## Triciribine versus vehicle for 24 h in human KASUMI-10 ALL cells: protein changes

Human KASUMI-10 acute lymphoblastic leukemia cells were treated for 24 h with 1 µM triciribine or DMSO vehicle, and their whole-cell proteomes were compared. Adenosine kinase converts triciribine to its active monophosphate. This metabolite impairs purine biosynthesis and DNA replication and induces DNA damage and cell-cycle arrest. Although triciribine is commonly described as an Akt inhibitor, it did not consistently suppress Akt signaling in this study.

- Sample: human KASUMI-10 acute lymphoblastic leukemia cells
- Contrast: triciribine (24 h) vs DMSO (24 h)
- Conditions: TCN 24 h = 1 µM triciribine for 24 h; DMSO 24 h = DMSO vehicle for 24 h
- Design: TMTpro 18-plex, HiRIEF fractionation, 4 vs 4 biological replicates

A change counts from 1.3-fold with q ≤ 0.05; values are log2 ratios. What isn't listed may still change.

Of 8494 proteins compared, 32 were higher and 50 lower in “TCN 24 h” than in “DMSO 24 h”.

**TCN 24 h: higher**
{"symbol": "FAM133B", "log2 fold change": "+1.2"}
{"symbol": "GABARAPL1", "log2 fold change": "+0.9"}
{"symbol": "HBP1", "log2 fold change": "+0.8"}
{"symbol": "CLEC2B", "log2 fold change": "+0.7"}
{"symbol": "POLR3GL", "log2 fold change": "+0.6"}
{"symbol": "RAG2", "log2 fold change": "+0.5"}
{"symbol": "PDE4B", "log2 fold change": "+0.5"}
{"symbol": "TRPC4AP", "log2 fold change": "+0.5"}
{"symbol": "LYSMD3", "log2 fold change": "+0.5"}
{"symbol": "ST8SIA4", "log2 fold change": "+0.5"}
{"symbol": "HMGCR", "log2 fold change": "+0.5"}
{"symbol": "AMER1", "log2 fold change": "+0.5"}
{"symbol": "TSPYL4", "log2 fold change": "+0.4"}
{"symbol": "ISG20", "log2 fold change": "+0.4"}
{"symbol": "APBA3", "log2 fold change": "+0.4"}
{"symbol": "ENG", "log2 fold change": "+0.4"}
{"symbol": "NKAP", "log2 fold change": "+0.4"}
{"symbol": "SREK1IP1", "log2 fold change": "+0.4"}
{"symbol": "SRSF6", "log2 fold change": "+0.4"}
{"symbol": "PROM1", "log2 fold change": "+0.4"}
{"symbol": "ST6GAL1", "log2 fold change": "+0.4"}
{"symbol": "PALS1", "log2 fold change": "+0.4"}
{"symbol": "PLEKHF1", "log2 fold change": "+0.4"}
{"symbol": "RAB30", "log2 fold change": "+0.4"}
{"symbol": "NAB2", "log2 fold change": "+0.4"}
{"symbol": "IRF7", "log2 fold change": "+0.4"}
{"symbol": "DCAF12", "log2 fold change": "+0.4"}
{"symbol": "SEC24D", "log2 fold change": "+0.4"}
{"symbol": "CDKN1B", "log2 fold change": "+0.4"}
{"symbol": "IRX2", "log2 fold change": "+0.4"}
{"symbol": "FASTK", "log2 fold change": "+0.4"}
{"symbol": "HERPUD1", "log2 fold change": "+0.4"}

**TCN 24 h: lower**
{"gene name": "CEBPA", "log2 fold change": -0.9}
{"gene name": "PCDHGA3", "log2 fold change": -0.8}
{"gene name": "CAMK4", "log2 fold change": -0.7}
{"gene name": "MACROD2", "log2 fold change": -0.7}
{"gene name": "ZNF219", "log2 fold change": -0.6}
{"gene name": "SLC23A2", "log2 fold change": -0.6}
{"gene name": "TIPIN", "log2 fold change": -0.6}
{"gene name": "FBXO5", "log2 fold change": -0.6}
{"gene name": "TJP2", "log2 fold change": -0.6}
{"gene name": "ATP10A", "log2 fold change": -0.6}
{"gene name": "SLC43A3", "log2 fold change": -0.6}
{"gene name": "CCNE2", "log2 fold change": -0.5}
{"gene name": "RRM2", "log2 fold change": -0.5}
{"gene name": "ZDHHC2", "log2 fold change": -0.5}
{"gene name": "SEMA4D", "log2 fold change": -0.5}
{"gene name": "MKI67", "log2 fold change": -0.5}
{"gene name": "SEMA4B", "log2 fold change": -0.5}
{"gene name": "IGFBP2", "log2 fold change": -0.5}
{"gene name": "ECE1", "log2 fold change": -0.5}
{"gene name": "SERF2", "log2 fold change": -0.5}
{"gene name": "SLC20A1", "log2 fold change": -0.5}
{"gene name": "STIL", "log2 fold change": -0.5}
{"gene name": "INIP", "log2 fold change": -0.5}
{"gene name": "FAM111B", "log2 fold change": -0.5}
{"gene name": "PAIP2", "log2 fold change": -0.5}
{"gene name": "FCER2", "log2 fold change": -0.5}
{"gene name": "TNFRSF13C", "log2 fold change": -0.4}
{"gene name": "FTH1", "log2 fold change": -0.4}
{"gene name": "ZNF367", "log2 fold change": -0.4}
{"gene name": "CHEK1", "log2 fold change": -0.4}
{"gene name": "SLC29A1", "log2 fold change": -0.4}
{"gene name": "MCM10", "log2 fold change": -0.4}
{"gene name": "MRPL34", "log2 fold change": -0.4}
{"gene name": "EFNB1", "log2 fold change": -0.4}
{"gene name": "CDCA3", "log2 fold change": -0.4}
{"gene name": "SFT2D2", "log2 fold change": -0.4}
{"gene name": "SORT1", "log2 fold change": -0.4}
{"gene name": "ZNF703", "log2 fold change": -0.4}
{"gene name": "KIF13A", "log2 fold change": -0.4}
{"gene name": "NUSAP1", "log2 fold change": -0.4}
{"gene name": "BBLN", "log2 fold change": -0.4}
{"gene name": "CUEDC2", "log2 fold change": -0.4}
{"gene name": "CDKN2D", "log2 fold change": -0.4}
{"gene name": "F2R", "log2 fold change": -0.4}
{"gene name": "CASP2", "log2 fold change": -0.4}
{"gene name": "CDT1", "log2 fold change": -0.4}
{"gene name": "PTMA", "log2 fold change": -0.4}
{"gene name": "ARHGAP32", "log2 fold change": -0.4}
{"gene name": "CD74", "log2 fold change": -0.4}
{"gene name": "ABCA2", "log2 fold change": -0.4}

Several proliferation and S-phase proteins fall, including Ki-67, cyclin E2, RRM2, TIPIN, FBXO5 (EMI1) and STIL, while the CDK inhibitor p27 (CDKN1B) rises. The B-cell surface receptors CD23 (FCER2) and BAFF receptor (TNFRSF13C) are also lower.